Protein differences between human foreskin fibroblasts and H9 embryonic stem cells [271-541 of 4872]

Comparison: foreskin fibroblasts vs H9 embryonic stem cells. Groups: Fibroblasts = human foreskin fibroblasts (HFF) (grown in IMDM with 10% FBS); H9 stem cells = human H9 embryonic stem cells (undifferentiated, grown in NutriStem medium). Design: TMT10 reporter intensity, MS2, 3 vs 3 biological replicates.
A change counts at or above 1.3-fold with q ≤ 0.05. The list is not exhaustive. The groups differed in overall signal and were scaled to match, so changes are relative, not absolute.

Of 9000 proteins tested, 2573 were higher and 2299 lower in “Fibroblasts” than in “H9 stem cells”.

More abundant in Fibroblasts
{"Gene": "IKBIP", "Accession": "Q70UQ0", "Fold": "5.1x", "Replicates agreeing": "3/3"}
{"Gene": "TNC", "Accession": "P24821", "Fold": "5.1x", "Replicates agreeing": "3/3"}
{"Gene": "COL6A1", "Accession": "P12109", "Fold": "5x", "Replicates agreeing": "3/3"}
{"Gene": "MAP1A", "Accession": "P78559", "Fold": "5x", "Replicates agreeing": "3/3"}
{"Gene": "CCND1", "Accession": "P24385", "Fold": "5x", "Replicates agreeing": "3/3"}
{"Gene": "RAB32", "Accession": "Q13637", "Fold": "5x", "Replicates agreeing": "3/3"}
{"Gene": "SERPINE1", "Accession": "P05121", "Fold": "5x", "Replicates agreeing": "3/3"}
{"Gene": "PHLDA2", "Accession": "Q53GA4", "Fold": "5x", "Replicates agreeing": "3/3"}
{"Gene": "CRISPLD2", "Accession": "Q9H0B8", "Fold": "5x", "Replicates agreeing": "3/3"}
{"Gene": "COL5A1", "Accession": "P20908", "Fold": "4.9x", "Replicates agreeing": "3/3"}
{"Gene": "IFI16", "Accession": "Q16666", "Fold": "4.9x", "Replicates agreeing": "3/3"}
{"Gene": "OPTN", "Accession": "Q96CV9", "Fold": "4.9x", "Replicates agreeing": "3/3"}
{"Gene": "TNS1", "Accession": "Q9HBL0", "Fold": "4.8x", "Replicates agreeing": "3/3"}
{"Gene": "MMP3", "Accession": "P08254", "Fold": "4.8x", "Replicates agreeing": "3/3"}
{"Gene": "NRP1", "Accession": "O14786", "Fold": "4.8x", "Replicates agreeing": "3/3"}
{"Gene": "MRAS", "Accession": "O14807", "Fold": "4.8x", "Replicates agreeing": "3/3"}
{"Gene": "MBD2", "Accession": "Q9UBB5", "Fold": "4.8x", "Replicates agreeing": "3/3"}
{"Gene": "ABLIM3", "Accession": "O94929", "Fold": "4.8x", "Replicates agreeing": "3/3"}
{"Gene": "FLNC", "Accession": "Q14315", "Fold": "4.8x", "Replicates agreeing": "3/3"}
{"Gene": "MOXD1", "Accession": "Q6UVY6", "Fold": "4.8x", "Replicates agreeing": "3/3"}
{"Gene": "STOM", "Accession": "P27105", "Fold": "4.8x", "Replicates agreeing": "3/3"}
{"Gene": "EMP3", "Accession": "P54852", "Fold": "4.8x", "Replicates agreeing": "3/3"}
{"Gene": "CCDC80", "Accession": "Q76M96", "Fold": "4.7x", "Replicates agreeing": "3/3"}
{"Gene": "ADAMTSL1", "Accession": "Q8N6G6", "Fold": "4.7x", "Replicates agreeing": "3/3"}
{"Gene": "GREM1", "Accession": "O60565", "Fold": "4.7x", "Replicates agreeing": "3/3"}
{"Gene": "ITPKC", "Accession": "Q96DU7", "Fold": "4.6x", "Replicates agreeing": "3/3"}
{"Gene": "PLAUR", "Accession": "Q03405", "Fold": "4.6x", "Replicates agreeing": "3/3"}
{"Gene": "CNRIP1", "Accession": "Q96F85", "Fold": "4.6x", "Replicates agreeing": "3/3"}
{"Gene": "SIAE", "Accession": "Q9HAT2", "Fold": "4.6x", "Replicates agreeing": "3/3"}
{"Gene": "SP100", "Accession": "P23497", "Fold": "4.6x", "Replicates agreeing": "3/3"}
{"Gene": "SERPINB7", "Accession": "O75635", "Fold": "4.6x", "Replicates agreeing": "3/3"}
{"Gene": "TRHDE", "Accession": "Q9UKU6", "Fold": "4.5x", "Replicates agreeing": "3/3"}
{"Gene": "KRT7", "Accession": "P08729", "Fold": "4.5x", "Replicates agreeing": "3/3"}
{"Gene": "HSPB1", "Accession": "P04792", "Fold": "4.5x", "Replicates agreeing": "3/3"}
{"Gene": "S100A11", "Accession": "P31949", "Fold": "4.5x", "Replicates agreeing": "3/3"}
{"Gene": "SCARB2", "Accession": "Q14108", "Fold": "4.5x", "Replicates agreeing": "3/3"}
{"Gene": "ANTXR2", "Accession": "P58335", "Fold": "4.5x", "Replicates agreeing": "3/3"}
{"Gene": "FRMD6", "Accession": "Q96NE9", "Fold": "4.4x", "Replicates agreeing": "3/3"}
{"Gene": "ZNF703", "Accession": "Q9H7S9", "Fold": "4.4x", "Replicates agreeing": "3/3"}
{"Gene": "KCNQ5", "Accession": "Q9NR82", "Fold": "4.4x", "Replicates agreeing": "3/3"}
{"Gene": "PCDHGB5", "Accession": "Q9Y5G0", "Fold": "4.4x", "Replicates agreeing": "3/3"}
{"Gene": "NEGR1", "Accession": "Q7Z3B1", "Fold": "4.4x", "Replicates agreeing": "3/3"}
{"Gene": "CSPG4", "Accession": "Q6UVK1", "Fold": "4.4x", "Replicates agreeing": "3/3"}
{"Gene": "GSTO1", "Accession": "P78417", "Fold": "4.4x", "Replicates agreeing": "3/3"}
{"Gene": "IGFBP3", "Accession": "P17936", "Fold": "4.4x", "Replicates agreeing": "3/3"}
{"Gene": "OAS3", "Accession": "Q9Y6K5", "Fold": "4.4x", "Replicates agreeing": "3/3"}
{"Gene": "COL4A5", "Accession": "P29400", "Fold": "4.4x", "Replicates agreeing": "3/3"}
{"Gene": "NEK7", "Accession": "Q8TDX7", "Fold": "4.4x", "Replicates agreeing": "3/3"}
{"Gene": "EMILIN1", "Accession": "Q9Y6C2", "Fold": "4.4x", "Replicates agreeing": "3/3"}
{"Gene": "EFEMP2", "Accession": "O95967", "Fold": "4.4x", "Replicates agreeing": "3/3"}
{"Gene": "RGN", "Accession": "Q15493", "Fold": "4.4x", "Replicates agreeing": "3/3"}
{"Gene": "CD63", "Accession": "P08962", "Fold": "4.4x", "Replicates agreeing": "3/3"}
{"Gene": "CTHRC1", "Accession": "Q96CG8", "Fold": "4.4x", "Replicates agreeing": "3/3"}
{"Gene": "TGFBR2", "Accession": "P37173", "Fold": "4.3x", "Replicates agreeing": "3/3"}
{"Gene": "TBC1D2", "Accession": "Q9BYX2", "Fold": "4.3x", "Replicates agreeing": "3/3"}
{"Gene": "CRIM1", "Accession": "Q9NZV1", "Fold": "4.3x", "Replicates agreeing": "3/3"}
{"Gene": "UBASH3B", "Accession": "Q8TF42", "Fold": "4.3x", "Replicates agreeing": "3/3"}
{"Gene": "GALNT5", "Accession": "Q7Z7M9", "Fold": "4.3x", "Replicates agreeing": "3/3"}
{"Gene": "NFIX", "Accession": "Q14938", "Fold": "4.3x", "Replicates agreeing": "3/3"}
{"Gene": "MYLK", "Accession": "Q15746", "Fold": "4.3x", "Replicates agreeing": "3/3"}
{"Gene": "GLRX", "Accession": "P35754", "Fold": "4.3x", "Replicates agreeing": "3/3"}
{"Gene": "CAT", "Accession": "P04040", "Fold": "4.3x", "Replicates agreeing": "3/3"}
{"Gene": "IGFBP4", "Accession": "P22692", "Fold": "4.3x", "Replicates agreeing": "3/3"}
{"Gene": "RNH1", "Accession": "P13489", "Fold": "4.2x", "Replicates agreeing": "3/3"}
{"Gene": "NDRG1", "Accession": "Q92597", "Fold": "4.2x", "Replicates agreeing": "3/3"}
{"Gene": "ITGB6", "Accession": "P18564", "Fold": "4.2x", "Replicates agreeing": "3/3"}
{"Gene": "EIF5A2", "Accession": "Q9GZV4", "Fold": "4.2x", "Replicates agreeing": "3/3"}
{"Gene": "IFIT5", "Accession": "Q13325", "Fold": "4.2x", "Replicates agreeing": "3/3"}
{"Gene": "NCEH1", "Accession": "Q6PIU2", "Fold": "4.2x", "Replicates agreeing": "3/3"}
{"Gene": "GSN", "Accession": "P06396", "Fold": "4.2x", "Replicates agreeing": "3/3"}
{"Gene": "COMP", "Accession": "P49747", "Fold": "4.2x", "Replicates agreeing": "3/3"}
{"Gene": "F3", "Accession": "P13726", "Fold": "4.2x", "Replicates agreeing": "3/3"}
{"Gene": "ITPRID2", "Accession": "P28290", "Fold": "4.2x", "Replicates agreeing": "3/3"}
{"Gene": "POSTN", "Accession": "Q15063", "Fold": "4.1x", "Replicates agreeing": "3/3"}
{"Gene": "SLC25A16", "Accession": "P16260", "Fold": "4.1x", "Replicates agreeing": "3/3"}
{"Gene": "DNAH14", "Accession": "Q0VDD8", "Fold": "4.1x", "Replicates agreeing": "3/3"}
{"Gene": "HAL", "Accession": "P42357", "Fold": "4.1x", "Replicates agreeing": "3/3"}
{"Gene": "SYNPO2", "Accession": "Q9UMS6", "Fold": "4.1x", "Replicates agreeing": "3/3"}
{"Gene": "STXBP5", "Accession": "Q5T5C0", "Fold": "4.1x", "Replicates agreeing": "3/3"}
{"Gene": "LTBP2", "Accession": "Q14767", "Fold": "4.1x", "Replicates agreeing": "3/3"}
{"Gene": "FOSL1", "Accession": "P15407", "Fold": "4.1x", "Replicates agreeing": "3/3"}
{"Gene": "SMTN", "Accession": "P53814", "Fold": "4.1x", "Replicates agreeing": "3/3"}
{"Gene": "NIBAN2", "Accession": "Q96TA1", "Fold": "4.1x", "Replicates agreeing": "3/3"}
{"Gene": "SERPINB6", "Accession": "P35237", "Fold": "4.1x", "Replicates agreeing": "3/3"}
{"Gene": "CDA", "Accession": "P32320", "Fold": "4.1x", "Replicates agreeing": "3/3"}
{"Gene": "PRNP", "Accession": "P04156", "Fold": "4x", "Replicates agreeing": "3/3"}
{"Gene": "INPP1", "Accession": "P49441", "Fold": "4x", "Replicates agreeing": "3/3"}
{"Gene": "SMPD1", "Accession": "P17405", "Fold": "4x", "Replicates agreeing": "3/3"}
{"Gene": "CTSZ", "Accession": "Q9UBR2", "Fold": "4x", "Replicates agreeing": "3/3"}
{"Gene": "CYBRD1", "Accession": "Q53TN4", "Fold": "4x", "Replicates agreeing": "3/3"}
{"Gene": "TWF1", "Accession": "Q12792", "Fold": "4x", "Replicates agreeing": "3/3"}
{"Gene": "FILIP1L", "Accession": "Q4L180", "Fold": "4x", "Replicates agreeing": "3/3"}
{"Gene": "PRKG1", "Accession": "Q13976", "Fold": "4x", "Replicates agreeing": "3/3"}
{"Gene": "COL5A2", "Accession": "P05997", "Fold": "4x", "Replicates agreeing": "3/3"}
{"Gene": "RAB3B", "Accession": "P20337", "Fold": "4x", "Replicates agreeing": "3/3"}
{"Gene": "MXRA7", "Accession": "P84157", "Fold": "3.9x", "Replicates agreeing": "3/3"}
{"Gene": "CAST", "Accession": "A0A0C4DGB5", "Fold": "3.9x", "Replicates agreeing": "3/3"}
{"Gene": "PRG4", "Accession": "Q92954", "Fold": "3.9x", "Replicates agreeing": "3/3"}
{"Gene": "PDLIM2", "Accession": "Q96JY6", "Fold": "3.9x", "Replicates agreeing": "3/3"}
{"Gene": "PPIC", "Accession": "P45877", "Fold": "3.9x", "Replicates agreeing": "3/3"}
{"Gene": "FMN2", "Accession": "Q9NZ56", "Fold": "3.9x", "Replicates agreeing": "3/3"}
{"Gene": "TFPI", "Accession": "P10646", "Fold": "3.9x", "Replicates agreeing": "3/3"}
{"Gene": "IFIT3", "Accession": "O14879", "Fold": "3.9x", "Replicates agreeing": "3/3"}
{"Gene": "CBR3", "Accession": "O75828", "Fold": "3.9x", "Replicates agreeing": "3/3"}
{"Gene": "ATP2B4", "Accession": "P23634", "Fold": "3.9x", "Replicates agreeing": "3/3"}
{"Gene": "SPHK1", "Accession": "Q9NYA1", "Fold": "3.9x", "Replicates agreeing": "3/3"}
{"Gene": "MAPT", "Accession": "P10636", "Fold": "3.9x", "Replicates agreeing": "3/3"}
{"Gene": "SHROOM4", "Accession": "Q9ULL8", "Fold": "3.9x", "Replicates agreeing": "3/3"}
{"Gene": "CAPN2", "Accession": "P17655", "Fold": "3.9x", "Replicates agreeing": "3/3"}
{"Gene": "UBL3", "Accession": "O95164", "Fold": "3.9x", "Replicates agreeing": "3/3"}
{"Gene": "SLC1A4", "Accession": "P43007", "Fold": "3.9x", "Replicates agreeing": "3/3"}
{"Gene": "WNT5A", "Accession": "P41221", "Fold": "3.9x", "Replicates agreeing": "3/3"}
{"Gene": "ANKRD13A", "Accession": "Q8IZ07", "Fold": "3.8x", "Replicates agreeing": "3/3"}
{"Gene": "FOSL2", "Accession": "P15408", "Fold": "3.8x", "Replicates agreeing": "3/3"}
{"Gene": "ALCAM", "Accession": "Q13740", "Fold": "3.8x", "Replicates agreeing": "3/3"}
{"Gene": "LIMA1", "Accession": "Q9UHB6", "Fold": "3.8x", "Replicates agreeing": "3/3"}
{"Gene": "ITGA3", "Accession": "P26006", "Fold": "3.8x", "Replicates agreeing": "3/3"}
{"Gene": "SIRPA", "Accession": "P78324", "Fold": "3.8x", "Replicates agreeing": "3/3"}
{"Gene": "GALNT6", "Accession": "Q8NCL4", "Fold": "3.8x", "Replicates agreeing": "3/3"}
{"Gene": "ITGA2", "Accession": "P17301", "Fold": "3.8x", "Replicates agreeing": "3/3"}
{"Gene": "TBX3", "Accession": "O15119", "Fold": "3.8x", "Replicates agreeing": "3/3"}
{"Gene": "PTGS2", "Accession": "P35354", "Fold": "3.8x", "Replicates agreeing": "3/3"}
{"Gene": "RIN1", "Accession": "Q13671", "Fold": "3.8x", "Replicates agreeing": "3/3"}
{"Gene": "NEXN", "Accession": "Q0ZGT2", "Fold": "3.8x", "Replicates agreeing": "3/3"}
{"Gene": "FERMT3", "Accession": "Q86UX7", "Fold": "3.8x", "Replicates agreeing": "3/3"}
{"Gene": "GBP2", "Accession": "P32456", "Fold": "3.8x", "Replicates agreeing": "3/3"}
{"Gene": "SEMA7A", "Accession": "O75326", "Fold": "3.8x", "Replicates agreeing": "3/3"}
{"Gene": "RIPOR1", "Accession": "Q6ZS17", "Fold": "3.8x", "Replicates agreeing": "3/3"}
{"Gene": "CPT1A", "Accession": "P50416", "Fold": "3.8x", "Replicates agreeing": "3/3"}
{"Gene": "PURA", "Accession": "Q00577", "Fold": "3.8x", "Replicates agreeing": "3/3"}
{"Gene": "PDGFRA", "Accession": "P16234", "Fold": "3.8x", "Replicates agreeing": "3/3"}
{"Gene": "GRAMD2B", "Accession": "Q96HH9", "Fold": "3.8x", "Replicates agreeing": "3/3"}
{"Gene": "PDGFRB", "Accession": "P09619", "Fold": "3.8x", "Replicates agreeing": "3/3"}
{"Gene": "S100A10", "Accession": "P60903", "Fold": "3.8x", "Replicates agreeing": "3/3"}
{"Gene": "RNF170", "Accession": "Q96K19", "Fold": "3.7x", "Replicates agreeing": "3/3"}
{"Gene": "IL6ST", "Accession": "P40189", "Fold": "3.7x", "Replicates agreeing": "3/3"}

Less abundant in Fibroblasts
{"Gene": "DHCR24", "Accession": "Q15392", "Fold": "2.6x", "Replicates agreeing": "3/3"}
{"Gene": "GINS2", "Accession": "Q9Y248", "Fold": "2.6x", "Replicates agreeing": "3/3"}
{"Gene": "CNMD", "Accession": "O75829", "Fold": "2.6x", "Replicates agreeing": "3/3"}
{"Gene": "TOP2A", "Accession": "P11388", "Fold": "2.6x", "Replicates agreeing": "3/3"}
{"Gene": "KLHL7", "Accession": "Q8IXQ5", "Fold": "2.6x", "Replicates agreeing": "3/3"}
{"Gene": "UGP2", "Accession": "Q16851", "Fold": "2.6x", "Replicates agreeing": "3/3"}
{"Gene": "FDFT1", "Accession": "P37268", "Fold": "2.5x", "Replicates agreeing": "3/3"}
{"Gene": "GNG3", "Accession": "P63215", "Fold": "2.5x", "Replicates agreeing": "3/3"}
{"Gene": "MDK", "Accession": "P21741", "Fold": "2.5x", "Replicates agreeing": "3/3"}
{"Gene": "CXADR", "Accession": "P78310", "Fold": "2.5x", "Replicates agreeing": "3/3"}
{"Gene": "PRIM1", "Accession": "P49642", "Fold": "2.5x", "Replicates agreeing": "3/3"}
{"Gene": "F11R", "Accession": "Q9Y624", "Fold": "2.5x", "Replicates agreeing": "3/3"}
{"Gene": "SALL2", "Accession": "Q9Y467", "Fold": "2.5x", "Replicates agreeing": "3/3"}
{"Gene": "CHST4", "Accession": "Q8NCG5", "Fold": "2.5x", "Replicates agreeing": "3/3"}
{"Gene": "BRWD1", "Accession": "Q9NSI6", "Fold": "2.5x", "Replicates agreeing": "3/3"}
{"Gene": "CAMKV", "Accession": "Q8NCB2", "Fold": "2.5x", "Replicates agreeing": "3/3"}
{"Gene": "NLRP2", "Accession": "Q9NX02", "Fold": "2.5x", "Replicates agreeing": "3/3"}
{"Gene": "LIPT2", "Accession": "A6NK58", "Fold": "2.5x", "Replicates agreeing": "3/3"}
{"Gene": "CDC6", "Accession": "Q99741", "Fold": "2.5x", "Replicates agreeing": "3/3"}
{"Gene": "PIR", "Accession": "O00625", "Fold": "2.5x", "Replicates agreeing": "3/3"}
{"Gene": "ZNF195", "Accession": "O14628", "Fold": "2.5x", "Replicates agreeing": "3/3"}
{"Gene": "PARP1", "Accession": "P09874", "Fold": "2.5x", "Replicates agreeing": "3/3"}
{"Gene": "CUTC", "Accession": "Q9NTM9", "Fold": "2.5x", "Replicates agreeing": "3/3"}
{"Gene": "HELB", "Accession": "Q8NG08", "Fold": "2.5x", "Replicates agreeing": "3/3"}
{"Gene": "OGFRL1", "Accession": "Q5TC84", "Fold": "2.4x", "Replicates agreeing": "3/3"}
{"Gene": "ABCB6", "Accession": "Q9NP58", "Fold": "2.4x", "Replicates agreeing": "3/3"}
{"Gene": "LRRN1", "Accession": "Q6UXK5", "Fold": "2.4x", "Replicates agreeing": "3/3"}
{"Gene": "CHEK1", "Accession": "O14757", "Fold": "2.4x", "Replicates agreeing": "3/3"}
{"Gene": "ZMAT4", "Accession": "Q9H898", "Fold": "2.4x", "Replicates agreeing": "3/3"}
{"Gene": "ZFHX2", "Accession": "Q9C0A1", "Fold": "2.4x", "Replicates agreeing": "3/3"}
{"Gene": "GLDC", "Accession": "P23378", "Fold": "2.4x", "Replicates agreeing": "3/3"}
{"Gene": "TACC3", "Accession": "Q9Y6A5", "Fold": "2.4x", "Replicates agreeing": "3/3"}
{"Gene": "ZSCAN10", "Accession": "Q96SZ4", "Fold": "2.4x", "Replicates agreeing": "3/3"}
{"Gene": "CMC2", "Accession": "Q9NRP2", "Fold": "2.4x", "Replicates agreeing": "3/3"}
{"Gene": "FAM124A", "Accession": "Q86V42", "Fold": "2.4x", "Replicates agreeing": "3/3"}
{"Gene": "L1RE1", "Accession": "Q9UN81", "Fold": "2.4x", "Replicates agreeing": "3/3"}
{"Gene": "OIP5", "Accession": "O43482", "Fold": "2.4x", "Replicates agreeing": "3/3"}
{"Gene": "TEDC2", "Accession": "Q7L2K0", "Fold": "2.4x", "Replicates agreeing": "3/3"}
{"Gene": "PUS3", "Accession": "Q9BZE2", "Fold": "2.4x", "Replicates agreeing": "3/3"}
{"Gene": "SEMA4B", "Accession": "Q9NPR2", "Fold": "2.4x", "Replicates agreeing": "3/3"}
{"Gene": "ZIC2", "Accession": "O95409", "Fold": "2.4x", "Replicates agreeing": "3/3"}
{"Gene": "KLRG2", "Accession": "A4D1S0", "Fold": "2.4x", "Replicates agreeing": "3/3"}
{"Gene": "GINS3", "Accession": "Q9BRX5", "Fold": "2.4x", "Replicates agreeing": "3/3"}
{"Gene": "PALD1", "Accession": "Q9ULE6", "Fold": "2.4x", "Replicates agreeing": "3/3"}
{"Gene": "AP1M2", "Accession": "Q9Y6Q5", "Fold": "2.4x", "Replicates agreeing": "3/3"}
{"Gene": "SQLE", "Accession": "Q14534", "Fold": "2.4x", "Replicates agreeing": "3/3"}
{"Gene": "SUV39H1", "Accession": "O43463", "Fold": "2.4x", "Replicates agreeing": "3/3"}
{"Gene": "ZNF589", "Accession": "Q86UQ0", "Fold": "2.4x", "Replicates agreeing": "3/3"}
{"Gene": "RIF1", "Accession": "Q5UIP0", "Fold": "2.4x", "Replicates agreeing": "3/3"}
{"Gene": "HMGB3", "Accession": "O15347", "Fold": "2.4x", "Replicates agreeing": "3/3"}
{"Gene": "FANCI", "Accession": "Q9NVI1", "Fold": "2.4x", "Replicates agreeing": "3/3"}
{"Gene": "ADD2", "Accession": "P35612", "Fold": "2.4x", "Replicates agreeing": "3/3"}
{"Gene": "IDH1", "Accession": "O75874", "Fold": "2.4x", "Replicates agreeing": "3/3"}
{"Gene": "ZBTB48", "Accession": "P10074", "Fold": "2.4x", "Replicates agreeing": "3/3"}
{"Gene": "LIN28B", "Accession": "A0A1B0GVD3", "Fold": "2.4x", "Replicates agreeing": "3/3"}
{"Gene": "LCA5", "Accession": "Q86VQ0", "Fold": "2.4x", "Replicates agreeing": "3/3"}
{"Gene": "H2BC5/H2BC9/H2BC18", "Accession": "P58876", "Fold": "2.4x", "Replicates agreeing": "3/3"}
{"Gene": "FTH1", "Accession": "P02794", "Fold": "2.4x", "Replicates agreeing": "3/3"}
{"Gene": "CDC26", "Accession": "Q8NHZ8", "Fold": "2.4x", "Replicates agreeing": "3/3"}
{"Gene": "TGIF1", "Accession": "Q15583", "Fold": "2.4x", "Replicates agreeing": "3/3"}
{"Gene": "RCC2", "Accession": "Q9P258", "Fold": "2.4x", "Replicates agreeing": "3/3"}
{"Gene": "CENPH", "Accession": "Q9H3R5", "Fold": "2.4x", "Replicates agreeing": "3/3"}
{"Gene": "CGN", "Accession": "Q9P2M7", "Fold": "2.4x", "Replicates agreeing": "3/3"}
{"Gene": "CRYM", "Accession": "Q14894", "Fold": "2.4x", "Replicates agreeing": "3/3"}
{"Gene": "RBM47", "Accession": "A0AV96", "Fold": "2.4x", "Replicates agreeing": "3/3"}
{"Gene": "MSH2", "Accession": "P43246", "Fold": "2.4x", "Replicates agreeing": "3/3"}
{"Gene": "BEND3", "Accession": "Q5T5X7", "Fold": "2.4x", "Replicates agreeing": "3/3"}
{"Gene": "VAMP8", "Accession": "Q9BV40", "Fold": "2.3x", "Replicates agreeing": "3/3"}
{"Gene": "NHERF1", "Accession": "O14745", "Fold": "2.3x", "Replicates agreeing": "3/3"}
{"Gene": "GRPEL2", "Accession": "Q8TAA5", "Fold": "2.3x", "Replicates agreeing": "3/3"}
{"Gene": "SINHCAF", "Accession": "Q9NP50", "Fold": "2.3x", "Replicates agreeing": "3/3"}
{"Gene": "PARD6B", "Accession": "Q9BYG5", "Fold": "2.3x", "Replicates agreeing": "3/3"}
{"Gene": "WIPF3", "Accession": "A6NGB9", "Fold": "2.3x", "Replicates agreeing": "3/3"}
{"Gene": "HERC5", "Accession": "Q9UII4", "Fold": "2.3x", "Replicates agreeing": "3/3"}
{"Gene": "CRISPLD1", "Accession": "Q9H336", "Fold": "2.3x", "Replicates agreeing": "3/3"}
{"Gene": "EPHA1", "Accession": "P21709", "Fold": "2.3x", "Replicates agreeing": "3/3"}
{"Gene": "PALM3", "Accession": "A6NDB9", "Fold": "2.3x", "Replicates agreeing": "3/3"}
{"Gene": "HOOK1", "Accession": "Q9UJC3", "Fold": "2.3x", "Replicates agreeing": "3/3"}
{"Gene": "PPM1E", "Accession": "Q8WY54", "Fold": "2.3x", "Replicates agreeing": "3/3"}
{"Gene": "NFATC2IP", "Accession": "Q8NCF5", "Fold": "2.3x", "Replicates agreeing": "3/3"}
{"Gene": "SKA3", "Accession": "Q8IX90", "Fold": "2.3x", "Replicates agreeing": "3/3"}
{"Gene": "GAP43", "Accession": "P17677", "Fold": "2.3x", "Replicates agreeing": "3/3"}
{"Gene": "TCEAL2", "Accession": "Q9H3H9", "Fold": "2.3x", "Replicates agreeing": "3/3"}
{"Gene": "DESI2", "Accession": "Q9BSY9", "Fold": "2.3x", "Replicates agreeing": "3/3"}
{"Gene": "CYP51A1", "Accession": "Q16850", "Fold": "2.3x", "Replicates agreeing": "3/3"}
{"Gene": "PITPNM2", "Accession": "Q9BZ72", "Fold": "2.3x", "Replicates agreeing": "3/3"}
{"Gene": "C2CD4C", "Accession": "Q8TF44", "Fold": "2.3x", "Replicates agreeing": "3/3"}
{"Gene": "ALPL", "Accession": "P05186", "Fold": "2.3x", "Replicates agreeing": "3/3"}
{"Gene": "SRP14", "Accession": "P37108", "Fold": "2.3x", "Replicates agreeing": "3/3"}
{"Gene": "RCOR2", "Accession": "Q8IZ40", "Fold": "2.3x", "Replicates agreeing": "3/3"}
{"Gene": "PAGR1", "Accession": "Q9BTK6", "Fold": "2.3x", "Replicates agreeing": "3/3"}
{"Gene": "RTKN2", "Accession": "Q8IZC4", "Fold": "2.3x", "Replicates agreeing": "3/3"}
{"Gene": "PYGM", "Accession": "P11217", "Fold": "2.3x", "Replicates agreeing": "3/3"}
{"Gene": "STK26", "Accession": "Q9P289", "Fold": "2.3x", "Replicates agreeing": "3/3"}
{"Gene": "FGGY", "Accession": "Q96C11", "Fold": "2.3x", "Replicates agreeing": "3/3"}
{"Gene": "CDCA7L", "Accession": "Q96GN5", "Fold": "2.3x", "Replicates agreeing": "3/3"}
{"Gene": "NDUFAF7", "Accession": "Q7L592", "Fold": "2.3x", "Replicates agreeing": "3/3"}
{"Gene": "CHST10", "Accession": "O43529", "Fold": "2.3x", "Replicates agreeing": "3/3"}
{"Gene": "ROR1", "Accession": "Q01973", "Fold": "2.3x", "Replicates agreeing": "3/3"}
{"Gene": "VAV1", "Accession": "P15498", "Fold": "2.3x", "Replicates agreeing": "3/3"}
{"Gene": "DZIP1", "Accession": "Q86YF9", "Fold": "2.2x", "Replicates agreeing": "3/3"}
{"Gene": "MIER3", "Accession": "Q7Z3K6", "Fold": "2.2x", "Replicates agreeing": "3/3"}
{"Gene": "POMP", "Accession": "Q9Y244", "Fold": "2.2x", "Replicates agreeing": "3/3"}
{"Gene": "ORC6", "Accession": "Q9Y5N6", "Fold": "2.2x", "Replicates agreeing": "3/3"}
{"Gene": "E2F5", "Accession": "Q15329", "Fold": "2.2x", "Replicates agreeing": "3/3"}
{"Gene": "ITPK1", "Accession": "Q13572", "Fold": "2.2x", "Replicates agreeing": "3/3"}
{"Gene": "ATP1A3", "Accession": "P13637", "Fold": "2.2x", "Replicates agreeing": "3/3"}
{"Gene": "SYN2", "Accession": "Q92777", "Fold": "2.2x", "Replicates agreeing": "3/3"}
{"Gene": "ANXA3", "Accession": "P12429", "Fold": "2.2x", "Replicates agreeing": "3/3"}
{"Gene": "HMGA1", "Accession": "P17096", "Fold": "2.2x", "Replicates agreeing": "3/3"}
{"Gene": "TXLNG", "Accession": "Q9NUQ3", "Fold": "2.2x", "Replicates agreeing": "3/3"}
{"Gene": "LRG1", "Accession": "P02750", "Fold": "2.2x", "Replicates agreeing": "3/3"}
{"Gene": "MAP7", "Accession": "Q14244", "Fold": "2.2x", "Replicates agreeing": "3/3"}
{"Gene": "CUZD1", "Accession": "Q86UP6", "Fold": "2.2x", "Replicates agreeing": "3/3"}
{"Gene": "CEBPZ", "Accession": "Q03701", "Fold": "2.2x", "Replicates agreeing": "3/3"}
{"Gene": "CENPVL3/CENPVL2/CENPVL1", "Accession": "A0A0U1RRI6", "Fold": "2.2x", "Replicates agreeing": "3/3"}
{"Gene": "FNBP1L", "Accession": "Q5T0N5", "Fold": "2.2x", "Replicates agreeing": "3/3"}
{"Gene": "PHGDH", "Accession": "O43175", "Fold": "2.2x", "Replicates agreeing": "3/3"}
{"Gene": "JARID2", "Accession": "Q92833", "Fold": "2.2x", "Replicates agreeing": "3/3"}
{"Gene": "THYN1", "Accession": "Q9P016", "Fold": "2.2x", "Replicates agreeing": "3/3"}
{"Gene": "SKA2", "Accession": "Q8WVK7", "Fold": "2.2x", "Replicates agreeing": "3/3"}
{"Gene": "IGF2BP3", "Accession": "O00425", "Fold": "2.2x", "Replicates agreeing": "3/3"}
{"Gene": "MTHFS", "Accession": "P49914", "Fold": "2.2x", "Replicates agreeing": "3/3"}
{"Gene": "PTN", "Accession": "P21246", "Fold": "2.2x", "Replicates agreeing": "3/3"}
{"Gene": "MAZ", "Accession": "P56270", "Fold": "2.2x", "Replicates agreeing": "3/3"}
{"Gene": "MAD2L1", "Accession": "Q13257", "Fold": "2.2x", "Replicates agreeing": "3/3"}
{"Gene": "MDN1", "Accession": "Q9NU22", "Fold": "2.2x", "Replicates agreeing": "3/3"}
{"Gene": "HSPE1", "Accession": "P61604", "Fold": "2.2x", "Replicates agreeing": "3/3"}
{"Gene": "ORC3", "Accession": "Q9UBD5", "Fold": "2.2x", "Replicates agreeing": "3/3"}
{"Gene": "ARHGEF26", "Accession": "Q96DR7", "Fold": "2.2x", "Replicates agreeing": "3/3"}
{"Gene": "NPTX2", "Accession": "P47972", "Fold": "2.2x", "Replicates agreeing": "3/3"}
{"Gene": "USP37", "Accession": "Q86T82", "Fold": "2.2x", "Replicates agreeing": "3/3"}
{"Gene": "IGF2BP1", "Accession": "Q9NZI8", "Fold": "2.2x", "Replicates agreeing": "3/3"}
{"Gene": "C1RL", "Accession": "Q9NZP8", "Fold": "2.2x", "Replicates agreeing": "3/3"}
{"Gene": "PINX1", "Accession": "Q96BK5", "Fold": "2.2x", "Replicates agreeing": "3/3"}